Title: Mus musculus E9Q070 – 60S acidic ribosomal protein P0

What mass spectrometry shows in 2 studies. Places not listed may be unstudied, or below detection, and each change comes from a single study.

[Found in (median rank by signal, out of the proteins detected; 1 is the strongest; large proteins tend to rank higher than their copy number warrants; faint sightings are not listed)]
  N9 microglia  no. 130 of 6300 (1 study)
  NSC-34 cells  no. 190 of 6300 (1 study)
  cortical astrocytes  no. 260 of 6500 (1 study)
  MH22a cells  no. 510 of 6300 (1 study)